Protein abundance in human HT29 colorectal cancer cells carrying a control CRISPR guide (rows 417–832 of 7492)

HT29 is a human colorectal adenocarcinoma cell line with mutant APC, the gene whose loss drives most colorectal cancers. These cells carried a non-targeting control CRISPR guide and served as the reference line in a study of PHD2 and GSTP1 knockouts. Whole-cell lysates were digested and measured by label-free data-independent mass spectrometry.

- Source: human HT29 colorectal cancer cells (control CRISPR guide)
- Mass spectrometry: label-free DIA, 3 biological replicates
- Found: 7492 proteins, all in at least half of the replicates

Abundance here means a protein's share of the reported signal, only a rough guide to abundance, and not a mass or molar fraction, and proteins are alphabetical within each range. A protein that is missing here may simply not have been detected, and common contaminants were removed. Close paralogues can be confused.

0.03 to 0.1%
- ACLY ATP-citrate synthase
- ATP5MF ATP synthase F(0) complex subunit f, mitochondrial
- ATP5PD ATP synthase peripheral stalk subunit d, mitochondrial
- BPNT1 3'(2'),5'-bisphosphate nucleotidase 1
- DHX15 ATP-dependent RNA helicase DHX15
- EIF3B Eukaryotic translation initiation factor 3 subunit B
- GARS1 Glycine--tRNA ligase
- GNAS Guanine nucleotide-binding protein G(s) subunit alpha isoforms XLas
- GOT2 Aspartate aminotransferase, mitochondrial
- GSR Glutathione reductase, mitochondrial
- IDH1 Isocitrate dehydrogenase [NADP] cytoplasmic
- LRPPRC Leucine-rich PPR motif-containing protein, mitochondrial
- MACROH2A1 Core histone macro-H2A.1
- MCM3 DNA replication licensing factor MCM3
- MRPS33 Small ribosomal subunit protein mS33
- NAP1L4 Nucleosome assembly protein 1-like 4
- NOLC1 Nucleolar and coiled-body phosphoprotein 1
- NQO1 NAD(P)H dehydrogenase [quinone] 1
- NSA2 Ribosome biogenesis protein NSA2 homolog
- NUDC Nuclear migration protein nudC
- PARP1 Poly [ADP-ribose] polymerase 1
- PPM1G Protein phosphatase 1G
- PRPF19 Pre-mRNA-processing factor 19
- PSMA2 Proteasome subunit alpha type-2
- PSMD11 26S proteasome non-ATPase regulatory subunit 11
- PSME3 Proteasome activator complex subunit 3
- PUF60 Poly(U)-binding-splicing factor PUF60
- RAB14 Ras-related protein Rab-14
- RAC2 Ras-related C3 botulinum toxin substrate 2
- RHOA Transforming protein RhoA
- RSL1D1 Ribosomal L1 domain-containing protein 1
- RUVBL2 RuvB-like 2
- SLC1A5 Neutral amino acid transporter B(0)
- TBCA Tubulin-specific chaperone A
- TXNL1 Thioredoxin-like protein 1
- VDAC3 Non-selective voltage-gated ion channel VDAC3

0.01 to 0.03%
- ABCD3 ATP-binding cassette sub-family D member 3
- ABCE1 ATP-binding cassette sub-family E member 1
- ACAT1 Acetyl-CoA acetyltransferase, mitochondrial
- ACO1 Cytoplasmic aconitate hydratase
- ACOT7 Cytosolic acyl coenzyme A thioester hydrolase
- ACTN1 Alpha-actinin-1
- ACTR2 Actin-related protein 2
- ADH5 Alcohol dehydrogenase class-3
- ADI1 Acireductone dioxygenase
- AHNAK Neuroblast differentiation-associated protein AHNAK
- AK2 Adenylate kinase 2, mitochondrial
- AKAP12 A-kinase anchor protein 12
- ALDH1A3 Retinaldehyde dehydrogenase 3
- ALDH1B1 Aldehyde dehydrogenase X, mitochondrial
- ALDH7A1 Alpha-aminoadipic semialdehyde dehydrogenase
- ANP32A Acidic leucine-rich nuclear phosphoprotein 32 family member A
- ANP32E Acidic leucine-rich nuclear phosphoprotein 32 family member E
- ANXA6 Annexin A6
- API5 Apoptosis inhibitor 5
- APMAP Adipocyte plasma membrane-associated protein
- ARCN1 Coatomer subunit delta
- ARPC4 Actin-related protein 2/3 complex subunit 4
- ASCC1 Activating signal cointegrator 1 complex subunit 1
- ATAD2 ATPase family AAA domain-containing protein 2
- ATAD3A ATPase family AAA domain-containing protein 3A
- ATIC Bifunctional purine biosynthesis protein ATIC
- ATP1A1 Sodium/potassium-transporting ATPase subunit alpha-1
- ATP1B3 Sodium/potassium-transporting ATPase subunit beta-3
- ATP5F1C ATP synthase F(1) complex subunit gamma, mitochondrial
- ATP5F1D ATP synthase F(1) complex subunit delta, mitochondrial
- ATP5ME ATP synthase F(0) complex subunit e, mitochondrial
- ATP5PB ATP synthase peripheral stalk subunit b, mitochondrial
- ATP6V1A V-type proton ATPase catalytic subunit A
- BAG2 BAG family molecular chaperone regulator 2
- BCCIP BRCA2 and CDKN1A-interacting protein
- BOLA2 BolA-like protein 2
- BUB3 Mitotic checkpoint protein BUB3
- BZW1 eIF5-mimic protein 2
- BZW2 eIF5-mimic protein 1
- CA2 Carbonic anhydrase 2
- CAB39 Calcium-binding protein 39
- CAND1 Cullin-associated NEDD8-dissociated protein 1
- CAPN1 Calpain-1 catalytic subunit
- CAPNS1 Calpain small subunit 1
- CAPZB F-actin-capping protein subunit beta
- CAVIN1 Caveolae-associated protein 1
- CBX1 Chromobox protein homolog 1
- CBX3 Chromobox protein homolog 3
- CCAR1 Cell division cycle and apoptosis regulator protein 1
- CCAR2 Cell cycle and apoptosis regulator protein 2
- CCNA2 Cyclin-A2
- CD9 CD9 antigen
- CDC37 Hsp90 co-chaperone Cdc37
- CDC42 Cell division control protein 42 homolog
- CHD1 Chromodomain-helicase-DNA-binding protein 1
- CHORDC1 Cysteine and histidine-rich domain-containing protein 1
- CIT Citron Rho-interacting kinase
- CLIP1 CAP-Gly domain-containing linker protein 1
- CLNS1A Methylosome subunit pICln
- CLTA Clathrin light chain A
- CNN3 Calponin-3
- COTL1 Coactosin-like protein
- COX5A Cytochrome c oxidase subunit 5A, mitochondrial
- COX5B Cytochrome c oxidase subunit 5B, mitochondrial
- CPNE3 Copine-3
- CPT2 Carnitine O-palmitoyltransferase 2, mitochondrial
- CSNK2A1 Casein kinase II subunit alpha
- CSNK2B Casein kinase II subunit beta
- CTSD Cathepsin D
- CUTA Protein CutA
- CYB5R3 NADH-cytochrome b5 reductase 3
- CYC1 Cytochrome c1, heme protein, mitochondrial
- CZIB CXXC motif containing zinc binding protein
- DARS1 Aspartate--tRNA ligase, cytoplasmic
- DBN1 Drebrin
- DCTPP1 dCTP pyrophosphatase 1
- DDX17 Probable ATP-dependent RNA helicase DDX17
- DDX18 ATP-dependent RNA helicase DDX18
- DDX39A ATP-dependent RNA helicase DDX39A
- DDX42 ATP-dependent RNA helicase DDX42
- DDX6 Probable ATP-dependent RNA helicase DDX6
- DLD Dihydrolipoyl dehydrogenase, mitochondrial
- DNAJB1 DnaJ homolog subfamily B member 1
- DNAJB14 DnaJ homolog subfamily B member 14
- DPYSL2 Dihydropyrimidinase-related protein 2
- DSCC1 Sister chromatid cohesion protein DCC1
- DSP Desmoplakin
- DSTN Destrin
- DTYMK Thymidylate kinase
- DYNC1H1 Cytoplasmic dynein 1 heavy chain 1
- EBNA1BP2 Probable rRNA-processing protein EBP2
- EFTUD2 116 kDa U5 small nuclear ribonucleoprotein component
- EHD1 EH domain-containing protein 1
- EIF2S1 Eukaryotic translation initiation factor 2 subunit 1
- EIF2S3 Eukaryotic translation initiation factor 2 subunit 3
- EIF3C Eukaryotic translation initiation factor 3 subunit C
- EIF3D Eukaryotic translation initiation factor 3 subunit D
- EIF3E Eukaryotic translation initiation factor 3 subunit E
- EIF3F Eukaryotic translation initiation factor 3 subunit F
- EIF3G Eukaryotic translation initiation factor 3 subunit G
- EIF3H Eukaryotic translation initiation factor 3 subunit H
- EIF3I Eukaryotic translation initiation factor 3 subunit I
- EIF3K Eukaryotic translation initiation factor 3 subunit K
- EIF3L Eukaryotic translation initiation factor 3 subunit L
- EIF4B Eukaryotic translation initiation factor 4B
- EIF4E Eukaryotic translation initiation factor 4E
- EIF4G1 Eukaryotic translation initiation factor 4 gamma 1
- EIF4H Eukaryotic translation initiation factor 4H
- EIF5 Eukaryotic translation initiation factor 5
- EIF6 Eukaryotic translation initiation factor 6
- ELAC2 Zinc phosphodiesterase ELAC protein 2
- ELAVL1 ELAV-like protein 1
- EMG1 Ribosomal RNA small subunit methyltransferase NEP1
- EPCAM Epithelial cell adhesion molecule
- EPHX1 Epoxide hydrolase 1
- EREG Proepiregulin
- ERH Enhancer of rudimentary homolog
- ERMP1 Endoplasmic reticulum metallopeptidase 1
- ESD S-formylglutathione hydrolase
- ETF1 Eukaryotic peptide chain release factor subunit 1
- ETFA Electron transfer flavoprotein subunit alpha, mitochondrial
- EWSR1 RNA-binding protein EWS
- EXOC5 Exocyst complex component 5
- FAM3C Protein FAM3C
- FDPS Farnesyl pyrophosphate synthase
- FEN1 Flap endonuclease 1
- FKBP1A Peptidyl-prolyl cis-trans isomerase FKBP1A
- FKBP2 Peptidyl-prolyl cis-trans isomerase FKBP2
- FUBP1 Far upstream element-binding protein 1
- FXR1 RNA-binding protein FXR1
- GCN1 Stalled ribosome sensor GCN1
- GLOD4 Glyoxalase domain-containing protein 4
- GLS Glutaminase kidney isoform, mitochondrial
- GMPS GMP synthase [glutamine-hydrolyzing]
- GNB2 Guanine nucleotide-binding protein G(I)/G(S)/G(T) subunit beta-2
- GNL3 Guanine nucleotide-binding protein-like 3
- GNPTAB N-acetylglucosamine-1-phosphotransferase subunits alpha/beta
- GOT1 Aspartate aminotransferase, cytoplasmic
- GRPEL1 GrpE protein homolog 1, mitochondrial
- GRSF1 G-rich sequence factor 1
- GSTP1 Glutathione S-transferase P
- GTF2H2/GTF2H2C General transcription factor IIH subunit 2
- GTF3C1 General transcription factor 3C polypeptide 1
- HARS1 Histidine--tRNA ligase, cytoplasmic
- HARS2 Histidine--tRNA ligase, mitochondrial
- HAUS6 HAUS augmin-like complex subunit 6
- HDAC2 Histone deacetylase 2
- HDGF Hepatoma-derived growth factor
- HEXB Beta-hexosaminidase subunit beta
- HINT3 Adenosine 5'-monophosphoramidase HINT3
- HMGB3 High mobility group protein B3
- HNRNPH3 Heterogeneous nuclear ribonucleoprotein H3
- HSD17B10 3-hydroxyacyl-CoA dehydrogenase type-2
- HSD17B12 Very-long-chain 3-oxoacyl-CoA reductase
- HYOU1 Hypoxia up-regulated protein 1
- IARS1 Isoleucine--tRNA ligase, cytoplasmic
- IGF2BP2 Insulin-like growth factor 2 mRNA-binding protein 2
- INTS6 Integrator complex subunit 6
- INTS9 Integrator complex subunit 9
- ITCH E3 ubiquitin-protein ligase Itchy homolog
- ITGB1 Integrin beta-1
- JPT1 Jupiter microtubule associated homolog 1
- KARS1 Lysine--tRNA ligase
- KIFBP KIF-binding protein
- LAMP1 Lysosome-associated membrane glycoprotein 1
- LAP3 Cytosol aminopeptidase
- LARS1 Leucine--tRNA ligase, cytoplasmic
- LASP1 LIM and SH3 domain protein 1
- LGALS3 Galectin-3
- LMAN2 Vesicular integral-membrane protein VIP36
- LMNB1 Lamin-B1
- LONP1 Lon protease homolog, mitochondrial
- LSM1 U6 snRNA-associated Sm-like protein LSm1
- LSM3 U6 snRNA-associated Sm-like protein LSm3
- LSM4 U6 snRNA-associated Sm-like protein LSm4
- LTA4H Leukotriene A-4 hydrolase
- MACROH2A2 Core histone macro-H2A.2
- MAGOH/MAGOHB Protein mago nashi homolog
- MAP4 Microtubule-associated protein 4
- MCM4 DNA replication licensing factor MCM4
- MCM6 DNA replication licensing factor MCM6
- MCM7 DNA replication licensing factor MCM7
- MDN1 Midasin
- ME1 NADP-dependent malic enzyme
- METTL17 Ribosome assembly protein METTL17, mitochondrial
- MRPL13 Large ribosomal subunit protein uL13m
- MRPL16 Large ribosomal subunit protein uL16m
- MRPS27 Small ribosomal subunit protein mS27
- MRTO4 mRNA turnover protein 4 homolog
- MTHFD1 C-1-tetrahydrofolate synthase, cytoplasmic
- MTHFD2 Bifunctional methylenetetrahydrofolate dehydrogenase/cyclohydrolase, mitochondrial
- MYBBP1A Myb-binding protein 1A
- MYCBP2 E3 ubiquitin-protein ligase MYCBP2
- MYL12B/MYL12A Myosin regulatory light chain 12B
- NAMPT Nicotinamide phosphoribosyltransferase
- NARS1 Asparagine--tRNA ligase, cytoplasmic
- NDUFA10 NADH dehydrogenase [ubiquinone] 1 alpha subcomplex subunit 10, mitochondrial
- NDUFA13 NADH dehydrogenase [ubiquinone] 1 alpha subcomplex subunit 13
- NEDD8 Ubiquitin-like protein NEDD8
- NHERF1 Na(+)/H(+) exchange regulatory cofactor NHE-RF1
- NOC2L Nucleolar complex protein 2 homolog
- NOP56 Nucleolar protein 56
- NOP58 Nucleolar protein 58
- NOSIP Nitric oxide synthase-interacting protein
- NPEPPS Puromycin-sensitive aminopeptidase
- NPM3 Nucleoplasmin-3
- NSF Vesicle-fusing ATPase
- NSFL1C NSFL1 cofactor p47
- NSUN2 RNA cytosine C(5)-methyltransferase NSUN2
- NUP98 Nuclear pore complex protein Nup98-Nup96
- NUTF2 Nuclear transport factor 2
- PAFAH1B2 Platelet-activating factor acetylhydrolase IB subunit alpha2
- PALD1 Paladin
- PCBD1 Pterin-4-alpha-carbinolamine dehydratase
- PDAP1 28 kDa heat- and acid-stable phosphoprotein
- PDCD5 Programmed cell death protein 5
- PDCD6IP Programmed cell death 6-interacting protein
- PDIA4 Protein disulfide-isomerase A4
- PDIA6 Protein disulfide-isomerase A6
- PDLIM7 PDZ and LIM domain protein 7
- PDP1 [Pyruvate dehydrogenase [acetyl-transferring]]-phosphatase 1, mitochondrial
- PFDN2 Prefoldin subunit 2
- PFKP ATP-dependent 6-phosphofructokinase, platelet type
- PHF2 Lysine-specific demethylase PHF2
- PHGDH D-3-phosphoglycerate dehydrogenase
- PI4K2A Phosphatidylinositol 4-kinase type 2-alpha
- PLEC Plectin
- PLGRKT Plasminogen receptor (KT)
- PLIN3 Perilipin-3
- PMPCB Mitochondrial-processing peptidase subunit beta
- PNP Purine nucleoside phosphorylase
- PPAN Suppressor of SWI4 1 homolog
- PPP1CA Serine/threonine-protein phosphatase PP1-alpha catalytic subunit
- PPP2CB Serine/threonine-protein phosphatase 2A catalytic subunit beta isoform
- PPP2R5A Serine/threonine-protein phosphatase 2A 56 kDa regulatory subunit alpha isoform
- PPP2R5D Serine/threonine-protein phosphatase 2A 56 kDa regulatory subunit delta isoform
- PRDX5 Peroxiredoxin-5, mitochondrial
- PRKACB cAMP-dependent protein kinase catalytic subunit beta
- PRKCSH Glucosidase 2 subunit beta
- PRKDC DNA-dependent protein kinase catalytic subunit
- PRMT1 Protein arginine N-methyltransferase 1
- PRPF40A Pre-mRNA-processing factor 40 homolog A
- PRPS2 Ribose-phosphate pyrophosphokinase 2
- PSAT1 Phosphoserine aminotransferase
- PSMA3 Proteasome subunit alpha type-3
- PSMA5 Proteasome subunit alpha type-5
- PSMA6 Proteasome subunit alpha type-6
- PSMB1 Proteasome subunit beta type-1
- PSMB2 Proteasome subunit beta type-2
- PSMB3 Proteasome subunit beta type-3
- PSMB4 Proteasome subunit beta type-4
- PSMB5 Proteasome subunit beta type-5
- PSMB6 Proteasome subunit beta type-6
- PSMC1 26S proteasome regulatory subunit 4
- PSMC3 26S proteasome regulatory subunit 6A
- PSMC4 26S proteasome regulatory subunit 6B
- PSMC5 26S proteasome regulatory subunit 8
- PSMC6 26S proteasome regulatory subunit 10B
- PSMD13 26S proteasome non-ATPase regulatory subunit 13
- PSMD14 26S proteasome non-ATPase regulatory subunit 14
- PSMD2 26S proteasome non-ATPase regulatory subunit 2
- PSMD3 26S proteasome non-ATPase regulatory subunit 3
- PSMD4 26S proteasome non-ATPase regulatory subunit 4
- PSMD7 26S proteasome non-ATPase regulatory subunit 7
- PSMD8 26S proteasome non-ATPase regulatory subunit 8
- PSME2 Proteasome activator complex subunit 2
- PTMA Prothymosin alpha
- PTMS Parathymosin
- PTPN1 Tyrosine-protein phosphatase non-receptor type 1
- PTPN11 Tyrosine-protein phosphatase non-receptor type 11
- PYCR1 Pyrroline-5-carboxylate reductase 1, mitochondrial
- PYGL Glycogen phosphorylase, liver form
- QARS1 Glutamine--tRNA ligase
- RAB5C Ras-related protein Rab-5C
- RAB6A Ras-related protein Rab-6A
- RAD23B UV excision repair protein RAD23 homolog B
- RALY RNA-binding protein Raly
- RANBP3 Ran-binding protein 3
- RANGAP1 Ran GTPase-activating protein 1
- RARS1 Arginine--tRNA ligase, cytoplasmic
- RBM39 RNA-binding protein 39
- RCC1 Regulator of chromosome condensation
- RCC2 Protein RCC2
- ROCK1 Rho-associated protein kinase 1
- RPA1 Replication protein A 70 kDa DNA-binding subunit
- RPIA Ribose-5-phosphate isomerase
- RPL36A Large ribosomal subunit protein eL42
- RPL37A Large ribosomal subunit protein eL43
- RUFY1 RUN and FYVE domain-containing protein 1
- RUVBL1 RuvB-like 1
- SAR1A Small COPII coat GTPase SAR1A
- SARNP SAP domain-containing ribonucleoprotein
- SART3 Spliceosome associated factor 3, U4/U6 recycling protein
- SCD Stearoyl-CoA desaturase
- SDHA Succinate dehydrogenase [ubiquinone] flavoprotein subunit, mitochondrial
- SEPTIN2 Septin-2
- SEPTIN7 Septin-7
- SEPTIN9 Septin-9
- SF1 Splicing factor 1
- SF3A3 Splicing factor 3A subunit 3
- SF3B1 Splicing factor 3B subunit 1
- SF3B2 Splicing factor 3B subunit 2
- SF3B3 Splicing factor 3B subunit 3
- SFN 14-3-3 protein sigma
- SFXN1 Sideroflexin-1
- SH3BGRL3 SH3 domain-binding glutamic acid-rich-like protein 3
- SH3BP2 SH3 domain-binding protein 2
- SH3PXD2B SH3 and PX domain-containing protein 2B
- SLC25A6 ADP/ATP translocase 3
- SLC2A1 Solute carrier family 2, facilitated glucose transporter member 1
- SLIRP SRA stem-loop-interacting RNA-binding protein, mitochondrial
- SMARCA4 SWI/SNF-related matrix-associated actin-dependent regulator of chromatin subfamily A member 4
- SND1 Staphylococcal nuclease domain-containing protein 1
- SNRNP70 U1 small nuclear ribonucleoprotein 70 kDa
- SNRPA U1 small nuclear ribonucleoprotein A
- SNRPA1 U2 small nuclear ribonucleoprotein A'
- SNU13 NHP2-like protein 1
- SON Protein SON
- SORD Sorbitol dehydrogenase
- SPTAN1 Spectrin alpha chain, non-erythrocytic 1
- SQLE Squalene monooxygenase
- SRC Proto-oncogene tyrosine-protein kinase Src
- SRM Spermidine synthase
- SRP9 Signal recognition particle 9 kDa protein
- SRSF10 Serine/arginine-rich splicing factor 10
- SRSF6 Serine/arginine-rich splicing factor 6
- SRSF9 Serine/arginine-rich splicing factor 9
- SSB Lupus La protein
- SSBP1 Single-stranded DNA-binding protein, mitochondrial
- SSR1 Translocon-associated protein subunit alpha
- SSR4 Translocon-associated protein subunit delta
- SSRP1 FACT complex subunit SSRP1
- STOML2 Stomatin-like protein 2, mitochondrial
- STRAP Serine-threonine kinase receptor-associated protein
- STX12 Syntaxin-12
- SUB1 Activated RNA polymerase II transcriptional coactivator p15
- SUPT16H FACT complex subunit SPT16
- SYPL1 Synaptophysin-like protein 1
- TAF15 TATA-binding protein-associated factor 2N
- TAGLN2 Transgelin-2
- TARDBP TAR DNA-binding protein 43
- TARS1 Threonine--tRNA ligase 1, cytoplasmic
- TASOR2 Protein TASOR 2
- TBC1D9B TBC1 domain family member 9B
- TCF7L2 Transcription factor 7-like 2
- TIMP3 Metalloproteinase inhibitor 3
- TK1 Thymidine kinase, cytosolic
- TMA7 Translation machinery-associated protein 7
- TMED10 Transmembrane emp24 domain-containing protein 10
- TMED5 Transmembrane emp24 domain-containing protein 5
- TMEM109 Voltage-gated monoatomic cation channel TMEM109
- TMEM33 Transmembrane protein 33
- TNPO1 Transportin-1
- TP53BP1 TP53-binding protein 1
- TPD52L2 Tumor protein D54
- TPM3 Tropomyosin alpha-3 chain
- TRA2A Transformer-2 protein homolog alpha
- TRRAP Transformation/transcription domain-associated protein
- TUBGCP3 Gamma-tubulin complex component 3
- TXNDC17 Thioredoxin domain-containing protein 17
- TXNDC5 Thioredoxin domain-containing protein 5
- U2AF2 Splicing factor U2AF 65 kDa subunit
- UBE2V1 Ubiquitin-conjugating enzyme E2 variant 1
- UBE2V2 Ubiquitin-conjugating enzyme E2 variant 2
- UGDH UDP-glucose 6-dehydrogenase
- UQCRC2 Cytochrome b-c1 complex subunit 2, mitochondrial
- VANGL1 Vang-like protein 1
- VAPA Vesicle-associated membrane protein-associated protein A
- VARS1 Valine--tRNA ligase
- VCL Vinculin
- VPS18 Vacuolar protein sorting-associated protein 18 homolog
- WARS1 Tryptophan--tRNA ligase, cytoplasmic
- WDR1 WD repeat-containing protein 1
- WDR5 WD repeat-containing protein 5
- XPO1 Exportin-1
- YARS1 Tyrosine--tRNA ligase, cytoplasmic
- YWHAB 14-3-3 protein beta/alpha
- YWHAQ 14-3-3 protein theta
- ZNF581 Zinc finger protein 581
- ZNF622 Cytoplasmic 60S subunit biogenesis factor ZNF622